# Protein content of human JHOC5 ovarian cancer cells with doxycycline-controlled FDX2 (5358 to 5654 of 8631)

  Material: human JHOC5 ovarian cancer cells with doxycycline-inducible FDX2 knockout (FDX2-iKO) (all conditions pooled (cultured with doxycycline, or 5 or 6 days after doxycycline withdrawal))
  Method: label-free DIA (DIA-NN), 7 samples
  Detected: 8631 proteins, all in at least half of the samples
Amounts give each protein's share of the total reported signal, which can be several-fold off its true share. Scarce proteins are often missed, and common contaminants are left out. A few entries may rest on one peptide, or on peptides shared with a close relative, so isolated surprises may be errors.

| rank | gene | abundance (ppm) | seen in |
| --- | --- | --- | --- |
| 5358 | CUEDC1 | 11 | 7/7 |
| 5359 | FAM50B | 11 | 7/7 |
| 5360 | MIEF2 | 11 | 7/7 |
| 5361 | KLHDC4 | 11 | 7/7 |
| 5362 | RING1 | 11 | 7/7 |
| 5363 | METTL17 | 11 | 5/7 |
| 5364 | ABHD13 | 11 | 7/7 |
| 5365 | CIAO2A | 11 | 7/7 |
| 5366 | TNKS | 11 | 7/7 |
| 5367 | NR2C2 | 11 | 7/7 |
| 5368 | VPS50 | 11 | 7/7 |
| 5369 | PEAK1 | 11 | 7/7 |
| 5370 | EPC2 | 11 | 7/7 |
| 5371 | ZMIZ1 | 11 | 7/7 |
| 5372 | GIT2 | 11 | 7/7 |
| 5373 | LRP11 | 11 | 6/7 |
| 5374 | TNS2 | 11 | 7/7 |
| 5375 | TOM1L2 | 11 | 7/7 |
| 5376 | FRK | 11 | 7/7 |
| 5377 | LTBR | 11 | 7/7 |
| 5378 | URGCP | 11 | 7/7 |
| 5379 | TPRN | 11 | 7/7 |
| 5380 | DSC2 | 11 | 7/7 |
| 5381 | GAA | 11 | 7/7 |
| 5382 | TERF1 | 11 | 7/7 |
| 5383 | NEDD1 | 11 | 7/7 |
| 5384 | SPG7 | 11 | 7/7 |
| 5385 | SAGE1 | 11 | 7/7 |
| 5386 | ARHGEF40 | 11 | 7/7 |
| 5387 | FAM118B | 11 | 7/7 |
| 5388 | TRAFD1 | 11 | 7/7 |
| 5389 | ZNF219 | 11 | 7/7 |
| 5390 | KHNYN | 11 | 7/7 |
| 5391 | DYRK1A | 11 | 7/7 |
| 5392 | TNRC18 | 11 | 7/7 |
| 5393 | NOCT | 11 | 7/7 |
| 5394 | CDK5RAP2 | 11 | 7/7 |
| 5395 | ADAT1 | 11 | 7/7 |
| 5396 | CFAP298 | 11 | 7/7 |
| 5397 | SMIM12 | 11 | 7/7 |
| 5398 | CDCA2 | 11 | 5/7 |
| 5399 | PPP1R11 | 11 | 7/7 |
| 5400 | COQ9 | 11 | 7/7 |
| 5401 | SH2D4A | 11 | 7/7 |
| 5402 | PLAAT3 | 11 | 7/7 |
| 5403 | MAP2K3 | 11 | 7/7 |
| 5404 | TOR1B | 11 | 7/7 |
| 5405 | RUNX1 | 11 | 7/7 |
| 5406 | NCOA7 | 11 | 7/7 |
| 5407 | DCAF11 | 11 | 7/7 |
| 5408 | SLC30A9 | 11 | 7/7 |
| 5409 | CLU | 11 | 7/7 |
| 5410 | TMEM254 | 11 | 7/7 |
| 5411 | DNAJC21 | 11 | 7/7 |
| 5412 | MIEF1 | 11 | 7/7 |
| 5413 | BRAP | 11 | 7/7 |
| 5414 | AKAP13 | 11 | 7/7 |
| 5415 | NRP2 | 11 | 7/7 |
| 5416 | HELZ | 11 | 7/7 |
| 5417 | FASTKD1 | 11 | 7/7 |
| 5418 | IL17RA | 11 | 7/7 |
| 5419 | EEFSEC | 11 | 7/7 |
| 5420 | DAAM1 | 11 | 7/7 |
| 5421 | PHKA1 | 11 | 7/7 |
| 5422 | ATG101 | 11 | 7/7 |
| 5423 | GLUL | 11 | 7/7 |
| 5424 | MIOS | 11 | 7/7 |
| 5425 | DAPK1 | 11 | 7/7 |
| 5426 | ATP11C | 11 | 7/7 |
| 5427 | TBC1D31 | 11 | 7/7 |
| 5428 | CCDC91 | 11 | 7/7 |
| 5429 | SNX18 | 11 | 7/7 |
| 5430 | TEAD1 | 11 | 7/7 |
| 5431 | HOOK3 | 11 | 7/7 |
| 5432 | ASF1A | 11 | 7/7 |
| 5433 | ELP5 | 11 | 7/7 |
| 5434 | IFNGR1 | 11 | 7/7 |
| 5435 | REL | 11 | 7/7 |
| 5436 | STK35 | 11 | 7/7 |
| 5437 | HERPUD1 | 11 | 7/7 |
| 5438 | PIKFYVE | 11 | 7/7 |
| 5439 | ATP7B | 11 | 7/7 |
| 5440 | SLC20A2 | 11 | 7/7 |
| 5441 | MYCBP2 | 11 | 7/7 |
| 5442 | GPATCH1 | 11 | 7/7 |
| 5443 | EP400 | 11 | 7/7 |
| 5444 | ITGB4 | 11 | 7/7 |
| 5445 | DTNB | 11 | 7/7 |
| 5446 | ALG13 | 11 | 7/7 |
| 5447 | MMADHC | 11 | 7/7 |
| 5448 | PDPK1 | 11 | 7/7 |
| 5449 | FBXO30 | 11 | 7/7 |
| 5450 | SMAD5 | 11 | 7/7 |
| 5451 | FOSL1 | 11 | 7/7 |
| 5452 | FBXL6 | 11 | 7/7 |
| 5453 | TAF4 | 11 | 7/7 |
| 5454 | PLD6 | 11 | 6/7 |
| 5455 | MARVELD1 | 11 | 7/7 |
| 5456 | CHSY3 | 11 | 7/7 |
| 5457 | USP54 | 11 | 7/7 |
| 5458 | SKA3 | 11 | 7/7 |
| 5459 | PPP1R3D | 11 | 7/7 |
| 5460 | MORC3 | 11 | 7/7 |
| 5461 | BUB1B | 11 | 7/7 |
| 5462 | EYA3 | 11 | 7/7 |
| 5463 | NCOA2 | 11 | 7/7 |
| 5464 | SYNRG | 11 | 7/7 |
| 5465 | METTL16 | 11 | 7/7 |
| 5466 | JAK2 | 11 | 7/7 |
| 5467 | STK16 | 11 | 7/7 |
| 5468 | PTGR2 | 11 | 7/7 |
| 5469 | PAQR3 | 11 | 7/7 |
| 5470 | SAMD4B | 11 | 7/7 |
| 5471 | PARG | 11 | 7/7 |
| 5472 | PTPN6 | 11 | 7/7 |
| 5473 | TMT1B | 11 | 7/7 |
| 5474 | PDSS1 | 11 | 7/7 |
| 5475 | HAUS3 | 11 | 7/7 |
| 5476 | LTBP4 | 11 | 7/7 |
| 5477 | EFCAB14 | 11 | 7/7 |
| 5478 | TAF9 | 11 | 7/7 |
| 5479 | AGA | 11 | 7/7 |
| 5480 | GALNT10 | 11 | 7/7 |
| 5481 | GDA | 11 | 7/7 |
| 5482 | SLC12A7 | 11 | 7/7 |
| 5483 | DOP1B | 11 | 7/7 |
| 5484 | RBM15B | 11 | 7/7 |
| 5485 | CASC3 | 11 | 7/7 |
| 5486 | SS18 | 11 | 7/7 |
| 5487 | CDKN1B | 11 | 7/7 |
| 5488 | TRNAU1AP | 11 | 7/7 |
| 5489 | CDK6 | 11 | 7/7 |
| 5490 | CENPU | 11 | 7/7 |
| 5491 | TLK1 | 11 | 7/7 |
| 5492 | P2RX4 | 11 | 7/7 |
| 5493 | NFIB | 11 | 7/7 |
| 5494 | ETV6 | 11 | 7/7 |
| 5495 | TSEN54 | 11 | 7/7 |
| 5496 | PIBF1 | 11 | 7/7 |
| 5497 | ABCC5 | 11 | 7/7 |
| 5498 | IQSEC2 | 11 | 7/7 |
| 5499 | CDK7 | 11 | 7/7 |
| 5500 | COQ6 | 11 | 7/7 |
| 5501 | MTFR1 | 11 | 7/7 |
| 5502 | LIN9 | 11 | 7/7 |
| 5503 | RBM6 | 11 | 7/7 |
| 5504 | ANAPC10 | 11 | 7/7 |
| 5505 | CKAP2 | 10 | 7/7 |
| 5506 | HGSNAT | 10 | 7/7 |
| 5507 | DCAKD | 10 | 7/7 |
| 5508 | HERC2 | 10 | 7/7 |
| 5509 | CCNC | 10 | 7/7 |
| 5510 | TPMT | 10 | 7/7 |
| 5511 | TLR3 | 10 | 7/7 |
| 5512 | FUT8 | 10 | 7/7 |
| 5513 | CIZ1 | 10 | 7/7 |
| 5514 | NFKBIB | 10 | 7/7 |
| 5515 | POLR3E | 10 | 7/7 |
| 5516 | ZNF428 | 10 | 7/7 |
| 5517 | PLPP1 | 10 | 7/7 |
| 5518 | CHEK1 | 10 | 7/7 |
| 5519 | CDYL | 10 | 7/7 |
| 5520 | HSPA12A | 10 | 7/7 |
| 5521 | ELOVL4 | 10 | 7/7 |
| 5522 | HOOK2 | 10 | 7/7 |
| 5523 | BIRC5 | 10 | 7/7 |
| 5524 | CXXC1 | 10 | 7/7 |
| 5525 | TMEM51 | 10 | 7/7 |
| 5526 | RASA3 | 10 | 7/7 |
| 5527 | WDR45 | 10 | 7/7 |
| 5528 | RAD51 | 10 | 7/7 |
| 5529 | RIGI | 10 | 7/7 |
| 5530 | RNF123 | 10 | 7/7 |
| 5531 | MTF2 | 10 | 7/7 |
| 5532 | TGFBRAP1 | 10 | 7/7 |
| 5533 | SARAF | 10 | 7/7 |
| 5534 | ZSWIM9 | 10 | 7/7 |
| 5535 | TAF5 | 10 | 7/7 |
| 5536 | PCGF6 | 10 | 7/7 |
| 5537 | SLPI | 10 | 7/7 |
| 5538 | MAGED1 | 10 | 7/7 |
| 5539 | RBM38 | 10 | 7/7 |
| 5540 | DENND4C | 10 | 7/7 |
| 5541 | CALCOCO1 | 10 | 7/7 |
| 5542 | MYO5A | 10 | 7/7 |
| 5543 | EPM2AIP1 | 10 | 7/7 |
| 5544 | ASXL2 | 10 | 7/7 |
| 5545 | DPH2 | 10 | 7/7 |
| 5546 | SPEN | 10 | 7/7 |
| 5547 | TKFC | 10 | 7/7 |
| 5548 | ALKBH7 | 10 | 7/7 |
| 5549 | SBNO1 | 10 | 7/7 |
| 5550 | CEP85 | 10 | 7/7 |
| 5551 | THADA | 10 | 7/7 |
| 5552 | FOCAD | 10 | 7/7 |
| 5553 | TBCC | 10 | 7/7 |
| 5554 | PDZD8 | 10 | 7/7 |
| 5555 | PLEKHN1 | 10 | 7/7 |
| 5556 | SLC6A8 | 10 | 7/7 |
| 5557 | NAF1 | 10 | 7/7 |
| 5558 | DDR1 | 10 | 7/7 |
| 5559 | LDLRAP1 | 10 | 7/7 |
| 5560 | DOCK5 | 10 | 7/7 |
| 5561 | ZMYM1 | 10 | 7/7 |
| 5562 | MBIP | 10 | 7/7 |
| 5563 | RAD51AP1 | 10 | 7/7 |
| 5564 | COQ8A | 10 | 7/7 |
| 5565 | TACC2 | 10 | 7/7 |
| 5566 | KLHL36 | 10 | 7/7 |
| 5567 | SCAF4 | 10 | 7/7 |
| 5568 | WDR76 | 10 | 5/7 |
| 5569 | UGT8 | 10 | 7/7 |
| 5570 | SKA2 | 10 | 7/7 |
| 5571 | SH3BGRL2 | 10 | 7/7 |
| 5572 | RALBP1 | 10 | 7/7 |
| 5573 | RNASEH2B | 10 | 7/7 |
| 5574 | ATG9A | 10 | 7/7 |
| 5575 | LIN52 | 10 | 7/7 |
| 5576 | FAM76B | 10 | 7/7 |
| 5577 | ELL | 10 | 7/7 |
| 5578 | AMD1 | 10 | 7/7 |
| 5579 | TUT4 | 10 | 7/7 |
| 5580 | SEPSECS | 10 | 7/7 |
| 5581 | SLC25A30 | 10 | 7/7 |
| 5582 | NOS1AP | 10 | 7/7 |
| 5583 | MKNK1 | 10 | 7/7 |
| 5584 | CLIP4 | 10 | 7/7 |
| 5585 | METTL25 | 10 | 7/7 |
| 5586 | NF1 | 10 | 7/7 |
| 5587 | ZNF318 | 10 | 7/7 |
| 5588 | PTPMT1 | 10 | 7/7 |
| 5589 | GLRX5 | 10 | 7/7 |
| 5590 | SCRN2 | 10 | 7/7 |
| 5591 | AGAP1 | 10 | 7/7 |
| 5592 | METTL15 | 10 | 7/7 |
| 5593 | DOLK | 10 | 7/7 |
| 5594 | METTL18 | 10 | 7/7 |
| 5595 | TTC39C | 10 | 7/7 |
| 5596 | SNX24 | 10 | 7/7 |
| 5597 | TWSG1 | 10 | 7/7 |
| 5598 | HABP4 | 10 | 7/7 |
| 5599 | RAB24 | 10 | 7/7 |
| 5600 | MAP4K3 | 9.9 | 7/7 |
| 5601 | CUX1 | 9.9 | 7/7 |
| 5602 | AP1S3 | 9.9 | 7/7 |
| 5603 | BRPF3 | 9.9 | 7/7 |
| 5604 | OFD1 | 9.9 | 7/7 |
| 5605 | ITSN1 | 9.9 | 7/7 |
| 5606 | BAIAP2L2 | 9.9 | 7/7 |
| 5607 | USP19 | 9.9 | 7/7 |
| 5608 | MAFF | 9.9 | 7/7 |
| 5609 | MAP3K2 | 9.9 | 7/7 |
| 5610 | RPUSD3 | 9.9 | 7/7 |
| 5611 | GLRX2 | 9.9 | 7/7 |
| 5612 | ERBB2 | 9.9 | 7/7 |
| 5613 | CD320 | 9.9 | 7/7 |
| 5614 | PRRC2B | 9.9 | 7/7 |
| 5615 | WDR19 | 9.9 | 6/7 |
| 5616 | IL1RAP | 9.9 | 7/7 |
| 5617 | SLC25A40 | 9.9 | 7/7 |
| 5618 | RPL39/RPL39P5 | 9.9 | 7/7 |
| 5619 | KCTD18 | 9.9 | 7/7 |
| 5620 | MYO9B | 9.8 | 7/7 |
| 5621 | LONRF2 | 9.8 | 7/7 |
| 5622 | REPIN1 | 9.8 | 7/7 |
| 5623 | PHC3 | 9.8 | 7/7 |
| 5624 | RFFL | 9.8 | 7/7 |
| 5625 | LRP6 | 9.8 | 7/7 |
| 5626 | DEF8 | 9.8 | 7/7 |
| 5627 | TRPC4AP | 9.8 | 7/7 |
| 5628 | B3GNT2 | 9.8 | 7/7 |
| 5629 | TAF8 | 9.8 | 7/7 |
| 5630 | TAF5L | 9.8 | 7/7 |
| 5631 | TMLHE | 9.8 | 7/7 |
| 5632 | R3HCC1 | 9.8 | 7/7 |
| 5633 | PRMT6 | 9.8 | 7/7 |
| 5634 | COA5 | 9.8 | 7/7 |
| 5635 | QSOX1 | 9.8 | 7/7 |
| 5636 | LENG8 | 9.8 | 7/7 |
| 5637 | SSX2IP | 9.8 | 7/7 |
| 5638 | TPRG1L | 9.8 | 7/7 |
| 5639 | KRI1 | 9.8 | 7/7 |
| 5640 | KRIT1 | 9.7 | 7/7 |
| 5641 | OSCP1 | 9.7 | 7/7 |
| 5642 | DHDDS | 9.7 | 7/7 |
| 5643 | TOMM40L | 9.7 | 7/7 |
| 5644 | ARID4B | 9.7 | 7/7 |
| 5645 | DLG3 | 9.7 | 7/7 |
| 5646 | SLC22A5 | 9.7 | 7/7 |
| 5647 | RETREG3 | 9.7 | 7/7 |
| 5648 | EIF2AK4 | 9.7 | 7/7 |
| 5649 | MTG2 | 9.7 | 7/7 |
| 5650 | RAB4B | 9.7 | 7/7 |
| 5651 | LPIN3 | 9.7 | 7/7 |
| 5652 | NRBF2 | 9.7 | 7/7 |
| 5653 | SLC25A46 | 9.7 | 7/7 |
| 5654 | CMC1 | 9.7 | 7/7 |